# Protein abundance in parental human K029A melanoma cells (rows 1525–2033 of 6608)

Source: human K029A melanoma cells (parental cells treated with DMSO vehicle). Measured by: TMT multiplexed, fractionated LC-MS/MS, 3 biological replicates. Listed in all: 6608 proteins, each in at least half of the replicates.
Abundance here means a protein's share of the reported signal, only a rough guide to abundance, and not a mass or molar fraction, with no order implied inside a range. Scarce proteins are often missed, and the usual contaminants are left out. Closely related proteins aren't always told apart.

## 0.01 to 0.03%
Alpha-aminoadipic semialdehyde synthase, mitochondrial (AASS); ATP-binding cassette sub-family F member 3 (ABCF3); Palmitoyl-protein thioesterase ABHD10, mitochondrial (ABHD10); Active breakpoint cluster region-related protein (ABR); Acetyl-CoA acetyltransferase, cytosolic (ACAT2); Low molecular weight phosphotyrosine protein phosphatase (ACP1); Acyl-CoA synthetase family member 3, mitochondrial (ACSF3); Actin-like protein 6A (ACTL6A); Disintegrin and metalloproteinase domain-containing protein 9 (ADAM9); Alpha-adducin (ADD1); Protein argonaute-2 (AGO2); A-kinase anchor protein 11 (AKAP11); A-kinase anchor protein 12 (AKAP12); Aldo-keto reductase family 1 member B1 (AKR1B1); 5-aminolevulinate synthase, non-specific, mitochondrial (ALAS1); Mitochondrial 10-formyltetrahydrofolate dehydrogenase (ALDH1L2); Delta-1-pyrroline-5-carboxylate dehydrogenase, mitochondrial (ALDH4A1); Succinate-semialdehyde dehydrogenase, mitochondrial (ALDH5A1).
Rabankyrin-5 (ANKFY1); Ankyrin repeat domain-containing protein 17 (ANKRD17); Ankyrin repeat domain-containing protein 27 (ANKRD27); Annexin A11 (ANXA11); AP-2 complex subunit mu (AP2M1); Acylamino-acid-releasing enzyme (APEH); Adipocyte plasma membrane-associated protein (APMAP); Rho GTPase-activating protein 1 (ARHGAP1); Rho GTPase-activating protein 10 (ARHGAP10); Rho GTPase-activating protein 17 (ARHGAP17); Rho GTPase-activating protein 5 (ARHGAP5); Rho guanine nucleotide exchange factor 1 (ARHGEF1); AT-rich interactive domain-containing protein 2 (ARID2); Armadillo repeat-containing protein 6 (ARMC6); Actin-related protein 2/3 complex subunit 1B (ARPC1B); Asparagine synthetase [glutamine-hydrolyzing] (ASNS); ATPase family AAA domain-containing protein 5 (ATAD5); Plasma membrane calcium-transporting ATPase 1 (ATP2B1).
Calcium-transporting ATPase type 2C member 1 (ATP2C1); ATP synthase peripheral stalk subunit OSCP, mitochondrial (ATP5PO); Copper-transporting ATPase 1 (ATP7A); Lipid droplet-regulating VLDL assembly factor AUP1 (AUP1); Aurora kinase A (AURKA); Aurora kinase B (AURKB); Beta-2-microglobulin (B2M); cDNA FLJ60124, highly similar to Mitochondrial dicarboxylate carrier (B4DLN1); Brain-specific angiogenesis inhibitor 1-associated protein 2 (BAIAP2); Bromodomain adjacent to zinc finger domain protein 1A (BAZ1A); Bcl-2-like protein 13 (BCL2L13); Flavin reductase (NADPH) (BLVRB); Bisphosphoglycerate mutase (BPGM); BRO1 domain-containing protein BROX (BROX); Basigin (BSG); Leydig cell tumor 10 kDa protein homolog (C19orf53); Glycoprotein-N-acetylgalactosamine 3-beta-galactosyltransferase 1 (C1GALT1); Splicing factor Cactin (CACTIN).
Calpain-1 catalytic subunit (CAPN1); F-actin-capping protein subunit alpha-1 (CAPZA1); Caspase-1 (CASP1); Carbonyl reductase [NADPH] 1 (CBR1); Chromobox protein homolog 3 (CBX3); PAT complex subunit CCDC47 (CCDC47); CD44 antigen (CD44); CD63 antigen (CD63); Pre-mRNA-processing factor 17 (CDC40); Serine/threonine-protein kinase MRCK alpha (CDC42BPA); Cadherin-3 (CDH3); CDK5 regulatory subunit-associated protein 2 (CDK5RAP2); CDKN2A-interacting protein (CDKN2AIP); CCAAT/enhancer-binding protein zeta (CEBPZ); Cell surface hyaluronidase CEMIP2 (CEMIP2); Chromatin assembly factor 1 subunit A (CHAF1A); Serine/threonine-protein kinase Chk2 (CHEK2); Rab proteins geranylgeranyltransferase component A 1 (CHM).
Charged multivesicular body protein 1b (CHMP1B); Charged multivesicular body protein 5 (CHMP5); Creatine kinase U-type, mitochondrial (CKMT1A); H(+)/Cl(-) exchange transporter 7 (CLCN7); ATP-dependent Clp protease proteolytic subunit, mitochondrial (CLPP); ATP-dependent clpX-like chaperone, mitochondrial (CLPX); Metal transporter CNNM4 (CNNM4); CCR4-NOT transcription complex subunit 10 (CNOT10); Conserved oligomeric Golgi complex subunit 2 (COG2); Coilin (COIL); Procollagen galactosyltransferase 1 (COLGALT1); COP9 signalosome complex subunit 2 (COPS2); COP9 signalosome complex subunit 3 (COPS3); Copine-3 (CPNE3); Probable serine carboxypeptidase CPVL (CPVL); Crooked neck-like protein 1 (CRNKL1); Casein kinase II subunit alpha (CSNK2A1); Cleavage stimulation factor subunit 2 tau variant (CSTF2T).
RNA polymerase II subunit A C-terminal domain phosphatase (CTDP1); Cystathionine gamma-lyase (CTH); NADH-cytochrome b5 reductase 3 (CYB5R3); Cytochrome c1, heme protein, mitochondrial (CYC1); Cytoplasmic FMR1-interacting protein 1 (CYFIP1); CYFIP-related Rac1 interactor B (CYRIB); Drebrin (DBN1); DDB1- and CUL4-associated factor 1 (DCAF1); Dynactin subunit 4 (DCTN4); L-xylulose reductase (DCXR); Dolichyl-diphosphooligosaccharide--protein glycosyltransferase 48 kDa subunit (DDOST); Probable ATP-dependent RNA helicase DDX10 (DDX10); ATP-dependent RNA helicase DDX19B (DDX19B); ATP-dependent DNA helicase DDX31 (DDX31); ATP-dependent RNA helicase DDX51 (DDX51); Probable ATP-dependent RNA helicase DDX56 (DDX56); Delta(24)-sterol reductase (DHCR24); Dihydrofolate reductase (DHFR).
ATP-dependent RNA helicase DHX33 (DHX33); Pre-mRNA-splicing factor ATP-dependent RNA helicase PRP16 (DHX38); Diablo IAP-binding mitochondrial protein (DIABLO); DIS3-like exonuclease 2 (DIS3L2); DNA methyltransferase 1-associated protein 1 (DMAP1); DmX-like protein 2 (DMXL2); Dynein axonemal assembly factor 5 (DNAAF5); DnaJ homolog subfamily B member 4 (DNAJB4); DnaJ homolog subfamily C member 9 (DNAJC9); Dipeptidyl peptidase 4 (DPP4); Dihydropyrimidinase-related protein 2 (DPYSL2); Eukaryotic translation elongation factor 1 epsilon-1 (EEF1E1); Eukaryotic translation initiation factor 1 (EIF1); Translation initiation factor eIF-2B subunit delta (EIF2B4); Translation initiation factor eIF-2B subunit epsilon (EIF2B5); Eukaryotic translation initiation factor 3 subunit K (EIF3K); Eukaryotic translation initiation factor 3 subunit M (EIF3M); Eukaryotic translation initiation factor 5A-1 (EIF5A).
Zinc phosphodiesterase ELAC protein 2 (ELAC2); Elongin-A (ELOA); Elongin-B (ELOB); Elongator complex protein 3 (ELP3); ER membrane protein complex subunit 8 (EMC8); Emerin (EMD); Echinoderm microtubule-associated protein-like 2 (EML2); Epoxide hydrolase 1 (EPHX1); DNA excision repair protein ERCC-6-like (ERCC6L); Endoplasmic reticulum metallopeptidase 1 (ERMP1); ERO1-like protein alpha (ERO1A); Electron transfer flavoprotein subunit beta (ETFB); RNA-binding protein EWS (EWSR1); Exocyst complex component 2 (EXOC2); Protein FAM3C (FAM3C); Protein FAM76A (FAM76A); FERM, ARHGEF and pleckstrin domain-containing protein 1 (FARP1); FAST kinase domain-containing protein 5, mitochondrial (FASTKD5).
Farnesyl pyrophosphate synthase (FDPS); NADPH:adrenodoxin oxidoreductase, mitochondrial (FDXR); Four and a half LIM domains protein 2 (FHL2); FH1/FH2 domain-containing protein 1 (FHOD1); Pre-mRNA 3'-end-processing factor FIP1 (FIP1L1); Peptidyl-prolyl cis-trans isomerase FKBP10 (FKBP10); Filamin-B (FLNB); Flotillin-1 (FLOT1); Formin-binding protein 4 (FNBP4); RNA-binding protein FUS (FUS); Polypeptide N-acetylgalactosaminyltransferase 2 (GALNT2); 1,4-alpha-glucan-branching enzyme (GBE1); GRIP and coiled-coil domain-containing protein 1 (GCC1); Glutamate--cysteine ligase regulatory subunit (GCLM); ATPase GET3 (GET3); Ribosome-releasing factor 2, mitochondrial (GFM2); ADP-ribosylation factor-binding protein GGA2 (GGA2); Gamma-glutamyl hydrolase (GGH).
Beta-galactosidase (GLB1); mRNA export factor GLE1 (GLE1); Golgi apparatus protein 1 (GLG1); Glutaredoxin-3 (GLRX3); Glia maturation factor beta (GMFB); Mannose-1-phosphate guanylyltransferase regulatory subunit alpha (GMPPA); Guanine nucleotide-binding protein subunit alpha-13 (GNA13); Guanine nucleotide-binding protein G(i) subunit alpha-3 (GNAI3); Guanine nucleotide-binding protein subunit beta-4 (GNB4); Golgin subfamily A member 1 (GOLGA1); Glycerol-3-phosphate dehydrogenase 1-like protein (GPD1L); Growth factor receptor-bound protein 2 (GRB2); Protein GREB1 (GREB1); GRIP1-associated protein 1 (GRIPAP1); Progranulin (GRN); General transcription factor IIE subunit 1 (GTF2E1); Glycogenin-1 (GYG1); Tumor protein D52 (H0YC42).
Histone H1.2 (H1-2); Putative histone H2B type 2-C (H2BC20P); HAUS augmin-like complex subunit 6 (HAUS6); HBS1-like protein (HBS1L); E3 ISG15--protein ligase HERC5 (HERC5); Adenosine 5'-monophosphoramidase HINT1 (HINT1); Huntingtin-interacting protein 1 (HIP1); Non-histone chromosomal protein HMG-14 (HMGN1); Hyaluronan mediated motility receptor (HMMR); Heterogeneous nuclear ribonucleoproteins A2/B1 (HNRNPA2B1); Heterogeneous nuclear ribonucleoprotein D0 (HNRNPD); Heterogeneous nuclear ribonucleoprotein H3 (HNRNPH3); HCLS1-binding protein 3 (HS1BP3); 3-hydroxyacyl-CoA dehydrogenase type-2 (HSD17B10); Heat shock-related 70 kDa protein 2 (HSPA2); Isocitrate dehydrogenase (IDH3B); Isocitrate dehydrogenase [NAD] subunit gamma, mitochondrial (IDH3G); Intraflagellar transport protein 122 homolog (IFT122).
Integrin-linked kinase-associated serine/threonine phosphatase 2C (ILKAP); Integrator complex subunit 1 (INTS1); Integrator complex subunit 6 (INTS6); Integrator complex subunit 8 (INTS8); Iron-responsive element-binding protein 2 (IREB2); Immunity-related GTPase family Q protein (IRGQ); IST1 homolog (IST1); Isovaleryl-CoA dehydrogenase, mitochondrial (IVD); Junction plakoglobin (JUP); Lysine-specific demethylase 2A (KDM2A); Lysine-specific demethylase 3A (KDM3A); Lysine-specific demethylase 5C (KDM5C); Kinesin-like protein KIF13B (KIF13B); Kinesin-like protein KIF20A (KIF20A); Kinesin-like protein KIF22 (KIF22); Kinesin heavy chain isoform 5A (KIF5A); Importin subunit alpha-5 (KPNA1); La-related protein 7 (LARP7).
Delta(14)-sterol reductase LBR (LBR); Inner nuclear membrane protein Man1 (LEMD3); Protein lin-54 homolog (LIN54); DISP complex protein LRCH3 (LRCH3); Alpha-2-macroglobulin receptor-associated protein (LRPAP1); Leucine-rich repeat-containing protein 47 (LRRC47); Leucine-rich repeat flightless-interacting protein 2 (LRRFIP2); U6 snRNA-associated Sm-like protein LSm2 (LSM2); Leucine zipper transcription factor-like protein 1 (LZTFL1); Cation-dependent mannose-6-phosphate receptor (M6PR); m-AAA protease-interacting protein 1, mitochondrial (MAIP1); Alpha-mannosidase 2 (MAN2A1); Dual specificity mitogen-activated protein kinase kinase 2 (MAP2K2); Dual specificity mitogen-activated protein kinase kinase 6 (MAP2K6); MAP7 domain-containing protein 2 (MAP7D2); MAP kinase-activated protein kinase 2 (MAPKAPK2); Microtubule-associated protein RP/EB family member 2 (MAPRE2); MARCKS-related protein (MARCKSL1).
Germinal-center associated nuclear protein (MCM3AP); DNA replication licensing factor MCM4 (MCM4); Methyl-CpG-binding protein 2 (MECP2); Mediator of RNA polymerase II transcription subunit 24 (MED24); LRP chaperone MESD (MESD); Hepatocyte growth factor receptor (MET); Mitofusin-2 (MFN2); E3 ubiquitin-protein ligase MIB1 (MIB1); [F-actin]-monooxygenase MICAL3 (MICAL3); MICAL-like protein 1 (MICALL1); Microphthalmia-associated transcription factor (MITF); DNA mismatch repair protein Mlh1 (MLH1); Protein MON2 homolog (MON2); Multiple PDZ domain protein (MPDZ); Large ribosomal subunit protein mL38 (MRPL38); Large ribosomal subunit protein mL45 (MRPL45); Large ribosomal subunit protein mL48 (MRPL48); Small ribosomal subunit protein uS9m (MRPS9).
DNA mismatch repair protein Msh3 (MSH3); MTHFD1L protein (MTHFD1L); Serine/threonine-protein kinase mTOR (MTOR); Metaxin-1 (MTX1); Metaxin-3 (MTX3); Major vault protein (MVP); Myosin light chain 6B (MYL6B); Unconventional myosin-XVIIIa (MYO18A); Unconventional myosin-Ie (MYO1E); Unconventional myosin-VI (MYO6); N-alpha-acetyltransferase 50 (NAA50); NEDD8-activating enzyme E1 regulatory subunit (NAE1); NAD(P)H-hydrate epimerase (NAXE); Condensin-2 complex subunit D3 (NCAPD3); Condensin-2 complex subunit G2 (NCAPG2); Cytoplasmic protein NCK2 (NCK2); BOS complex subunit NCLN (NCLN); Nuclear receptor corepressor 2 (NCOR2).
Nicastrin (NCSTN); NADH dehydrogenase [ubiquinone] 1 beta subcomplex subunit 10 (NDUFB10); NADH dehydrogenase [ubiquinone] iron-sulfur protein 2, mitochondrial (NDUFS2); NADH dehydrogenase [ubiquinone] iron-sulfur protein 8, mitochondrial (NDUFS8); NADH dehydrogenase [ubiquinone] flavoprotein 2, mitochondrial (NDUFV2); E3 ubiquitin-protein ligase NEDD4-like (NEDD4L); Neurofilament light polypeptide (NEFL); Neurofilament medium polypeptide (NEFM); Negative elongation factor B (NELFB); Nucleolus and neural progenitor protein (NEPRO); Merlin (NF2); Na(+)/H(+) exchange regulatory cofactor NHE-RF1 (NHERF1); Protein Niban 2 (NIBAN2); Ninein (NIN); Nitric oxide-associated protein 1 (NOA1); Nucleolar complex protein 2 homolog (NOC2L); Nucleolar MIF4G domain-containing protein 1 (NOM1); Ribosome biogenesis protein NOP53 (NOP53).
Nucleolar protein 58 (NOP58); Nucleolar protein 9 (NOP9); Nardilysin (NRDC); Histone-lysine N-methyltransferase NSD2 (NSD2); Nuclear speckle splicing regulatory protein 1 (NSRP1); 5'-nucleotidase domain-containing protein 1 (NT5DC1); Cancer-related nucleoside-triphosphatase (NTPCR); Nuclear pore complex protein Nup160 (NUP160); Nucleoporin p54 (NUP54); Nuclear pore complex protein Nup85 (NUP85); Nuclear valosin-containing protein-like (NVL); Protein O-GlcNAcase (OGA); Oxysterol-binding protein-related protein 9 (OSBPL9); Serine/threonine-protein kinase PAK 1 (PAK1); p21-activated protein kinase-interacting protein 1 (PAK1IP1); PALM2-AKAP2 fusion protein (PALM2AKAP2); Pannexin-1 (PANX1); Protein PAT1 homolog 1 (PATL1).
PAX3- and PAX7-binding protein 1 (PAXBP1); Pre-B-cell leukemia transcription factor-interacting protein 1 (PBXIP1); PCI domain-containing protein 2 (PCID2); Phosphoenolpyruvate carboxykinase [GTP], mitochondrial (PCK2); 28 kDa heat- and acid-stable phosphoprotein (PDAP1); Programmed cell death protein 5 (PDCD5); PDZ and LIM domain protein 5 (PDLIM5); Xaa-Pro dipeptidase (PEPD); Phosphoribosylformylglycinamidine synthase (PFAS); Serine/threonine-protein phosphatase PGAM5, mitochondrial (PGAM5); Phosphopentomutase (PGM2); Membrane-associated progesterone receptor component 1 (PGRMC1); PHD finger protein 6 (PHF6); PH-interacting protein (PHIP); Phosphatidylinositol 4,5-bisphosphate 3-kinase catalytic subunit (PIK3CD); Phosphoinositide 3-kinase regulatory subunit 4 (PIK3R4); PIN2/TERF1-interacting telomerase inhibitor 1 (PINX1); Pyruvate kinase PKLR (PKLR).
Plectin (PLEC); Pleckstrin homology domain-containing family O member 2 (PLEKHO2); Procollagen-lysine,2-oxoglutarate 5-dioxygenase 1 (PLOD1); Patatin-like phospholipase domain-containing protein 6 (PNPLA6); Pogo transposable element with ZNF domain (POGZ); DNA polymerase delta subunit 3 (POLD3); DNA-directed RNA polymerases I and III subunit RPAC1 (POLR1C); DNA-directed RNA polymerase I subunit RPA49 (POLR1E); DNA-directed RNA polymerase III subunit RPC1 (POLR3A); DNA-directed RNA polymerase III subunit RPC2 (POLR3B); Amidophosphoribosyltransferase (PPAT); Peptidyl-prolyl cis-trans isomerase F, mitochondrial (PPIF); Protein phosphatase methylesterase 1 (PPME1); Serine/threonine-protein phosphatase 2A catalytic subunit alpha isoform (PPP2CA); Serine/threonine-protein phosphatase 2A 65 kDa regulatory subunit A beta isoform (PPP2R1B); Serine/threonine-protein phosphatase 4 regulatory subunit 3A (PPP4R3A); Peptidylprolyl isomerase domain and WD repeat-containing protein 1 (PPWD1); Peroxiredoxin-2 (PRDX2).
Peroxiredoxin-6 (PRDX6); Guanine nucleotide-exchange factor SEC12 (PREB); cAMP-dependent protein kinase type II-alpha regulatory subunit (PRKAR2A); Protein arginine N-methyltransferase 3 (PRMT3); U4/U6 small nuclear ribonucleoprotein Prp31 (PRPF31); Pre-mRNA-splicing factor 38B (PRPF38B); Ribose-phosphate pyrophosphokinase 2 (PRPS2); Proteasome subunit alpha type (PSMA2); Proteasome subunit alpha type-3 (PSMA3); Proteasome subunit alpha type-4 (PSMA4); Proteasome subunit beta type-5 (PSMB5); Proteasome activator complex subunit 1 (PSME1); Phosphoserine phosphatase (PSPH); Peptidyl-tRNA hydrolase 2, mitochondrial (PTRH2); Pyrroline-5-carboxylate reductase 1, mitochondrial (PYCR1); Ras-related protein Rab-10 (RAB10); Rab11 family-interacting protein 5 (RAB11FIP5); Ras-related protein Rab-12 (RAB12).
Ras-related protein Rab-14 (RAB14); Ras-related protein Rab-2A (RAB2A); Ras-related protein Rab-32 (RAB32); Ras-related protein Rab-8A (RAB8A); Rab GTPase-binding effector protein 1 (RABEP1); Ras-related C3 botulinum toxin substrate 1 (RAC1); Double-strand-break repair protein rad21 homolog (RAD21); Ran-specific GTPase-activating protein (RANBP1); RNA-binding protein 27 (RBM27); RNA-binding protein 34 (RBM34); RNA binding motif protein, X-linked-like-1 (RBMXL1); Retinol dehydrogenase 11 (RDH11); Regulator of G-protein signaling 10 (RGS10); GTP-binding protein Rheb (RHEB); Rho-related GTP-binding protein RhoG (RHOG); E3 ubiquitin-protein ligase RNF113A (RNF113A); E3 ubiquitin-protein ligase RNF25 (RNF25); Ribosome production factor 2 homolog (RPF2).
Protein RPL17-C18orf32 (RPL17-C18orf32); 60S ribosomal protein L18 (RPL18); Large ribosomal subunit protein uL14 (RPL23); Ribosomal protein uL24-like (RPL26L1); Large ribosomal subunit protein uL30 (RPL7); Small ribosomal subunit protein uS15 (RPS13); Small ribosomal subunit protein uS11 (RPS14); Small ribosomal subunit protein uS13 (RPS18); Small ribosomal subunit protein eS25 (RPS25); Regulatory-associated protein of mTOR (RPTOR); Ras-related GTP-binding protein C (RRAGC); Ribonucleoside-diphosphate reductase subunit M2 (RRM2); Ribosomal RNA-processing protein 8 (RRP8); U3 small nucleolar RNA-interacting protein 2 (RRP9); Serine/Arginine-related protein 53 (RSRC1); Ras suppressor protein 1 (RSU1); Reticulon-4 (RTN4); Retinoic acid receptor RXR-beta (RXRB).
Sacsin (SACS); Histone deacetylase complex subunit SAP18 (SAP18); Secernin-1 (SCRN1); N-terminal kinase-like protein (SCYL1); Protein SDA1 homolog (SDAD1); Translocation protein SEC62 (SEC62); Septin-2 (SEPTIN2); HCG2002594, isoform CRA_c (SEPTIN5); Splicing factor 3A subunit 2 (SF3A2); Small glutamine-rich tetratricopeptide repeat-containing protein alpha (SGTA); SH3 domain-binding protein 4 (SH3BP4); SH3 domain-containing kinase-binding protein 1 (SH3KBP1); Superkiller complex protein 2 (SKIC2); Solute carrier family 12 member 2 (SLC12A2); Neutral amino acid transporter A (SLC1A4); Electrogenic aspartate/glutamate antiporter SLC25A12, mitochondrial (SLC25A12); Schlafen family member 11 (SLFN11); Sarcolemmal membrane-associated protein (SLMAP).
Ribosome biogenesis protein SLX9 homolog (SLX9); Mothers against decapentaplegic homolog 4 (SMAD4); Probable global transcription activator SNF2L1 (SMARCA1); SWI/SNF-related matrix-associated actin-dependent regulator of chromatin subfamily A member 2 (SMARCA2); Sphingomyelin phosphodiesterase 4 (SMPD4); Synaptosomal-associated protein 29 (SNAP29); U1 small nuclear ribonucleoprotein A (SNRPA); Sorting nexin-12 (SNX12); Sorting nexin-3 (SNX3); Sorting nexin-30 (SNX30); Transcription factor SOX-10 (SOX10); Spermatogenesis-associated serine-rich protein 2 (SPATS2); Maspardin (SPG21); Sepiapterin reductase (SPR); SLIT-ROBO Rho GTPase-activating protein 2 (SRGAP2); Sorcin (SRI); Signal recognition particle 14 kDa protein (SRP14); Signal recognition particle subunit SRP54 (SRP54).
Serine/arginine-rich splicing factor 11 (SRSF11); Serine/arginine-rich splicing factor 9 (SRSF9); Signal transducer and activator of transcription 3 (STAT3); Signal transducer and activator of transcription 6 (STAT6); Striatin-interacting protein 1 (STRIP1); E3 ubiquitin-protein ligase CHIP (STUB1); Succinate--CoA ligase [GDP-forming] subunit beta, mitochondrial (SUCLG2); SURP and G-patch domain-containing protein 2 (SUGP2); FACT complex subunit SPT16 (SUPT16H); Synergin gamma (SYNRG); Antigen peptide transporter 1 (TAP1); Protein TASOR (TASOR); Tubulin-specific chaperone A (TBCA); Tubulin-specific chaperone E (TBCE); F-box-like/WD repeat-containing protein TBL1XR1 (TBL1XR1); Transducin beta-like protein 3 (TBL3); FAST kinase domain-containing protein 4 (TBRG4); Transcription factor 20 (TCF20).
Tuftelin-interacting protein 11 (TFIP11); THUMP domain-containing protein 1 (THUMPD1); Mitochondrial import inner membrane translocase subunit Tim21 (TIMM21); TIP41-like protein (TIPRL); Transmembrane 7 superfamily member 3 (TM7SF3); Transmembrane 9 superfamily member 3 (TM9SF3); Transmembrane protein 201 (TMEM201); Tumor necrosis factor alpha-induced protein 3 (TNFAIP3); 182 kDa tankyrase-1-binding protein (TNKS1BP1); Toll-interacting protein (TOLLIP); TOM1-like protein 1 (TOM1L1); Mitochondrial import receptor subunit TOM5 homolog (TOMM5); Apoptosis-stimulating of p53 protein 2 (TP53BP2); Targeting protein for Xklp2 (TPX2); tRNA (adenine(58)-N(1))-methyltransferase non-catalytic subunit TRM6 (TRMT6); Hamartin (TSC1); Elongation factor Ts, mitochondrial (TSFM); Tumor susceptibility gene 101 protein (TSG101).
Pre-rRNA-processing protein TSR1 homolog (TSR1); Tetratricopeptide repeat protein 4 (TTC4); Gamma-tubulin complex component 2 (TUBGCP2); Ubiquitin-conjugating enzyme E2 Q1 (UBE2Q1); Ubiquitin-protein ligase E3A (UBE3A); Ubiquitin domain-containing protein UBFD1 (UBFD1); E3 ubiquitin-protein ligase UBR2 (UBR2); E3 ubiquitin-protein ligase UBR5 (UBR5); UBX domain-containing protein 1 (UBXN1); UBX domain-containing protein 4 (UBXN4); UDP-glucose 6-dehydrogenase (UGDH); Uridine 5'-monophosphate synthase (UMPS); Uridine phosphorylase 1 (UPP1); Cytochrome b-c1 complex subunit Rieske, mitochondrial (UQCRFS1); Unhealthy ribosome biogenesis protein 2 homolog (URB2); Ubiquitin carboxyl-terminal hydrolase 1 (USP1); Ubiquitin carboxyl-terminal hydrolase 10 (USP10); Ubiquitin carboxyl-terminal hydrolase 19 (USP19).
Ubiquitin carboxyl-terminal hydrolase 33 (USP33); Ubiquitin carboxyl-terminal hydrolase 8 (USP8); U3 small nucleolar RNA-associated protein 18 homolog (UTP18); U3 small nucleolar RNA-associated protein 4 homolog (UTP4); Vesicle-associated membrane protein 7 (VAMP7); WASH complex subunit 4 (WASHC4); WD repeat-containing protein 11 (WDR11); Ribosome biogenesis protein WDR12 (WDR12); WD repeat-containing protein 18 (WDR18); WD repeat-containing protein 36 (WDR36); WD repeat-containing protein 44 (WDR44); WD repeat-containing protein 62 (WDR62); Protein wntless homolog (WLS); 5'-3' exoribonuclease 1 (XRN1); Xylulose kinase (XYLB); Y-box-binding protein 3 (YBX3); Synaptobrevin homolog YKT6 (YKT6); Zinc finger FYVE domain-containing protein 1 (ZFYVE1).
CAAX prenyl protease 1 homolog (ZMPSTE24); Zinc finger MYM-type protein 3 (ZMYM3); Zinc finger protein 277 (ZNF277); Cytoplasmic 60S subunit biogenesis factor ZNF622 (ZNF622); Zinc finger protein 703 (ZNF703).